== accA-2 – Acetyl-CoA carboxytransferase, Glycine max ==

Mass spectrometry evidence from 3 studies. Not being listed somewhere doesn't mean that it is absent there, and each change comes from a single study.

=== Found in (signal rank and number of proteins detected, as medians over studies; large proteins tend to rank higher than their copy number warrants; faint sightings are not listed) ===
* radicle  rank 1100 of 3100 (1 study)
* leaf  rank 1600 of 7200 (1 study)
* root  rank 2900 of 5500 (1 study)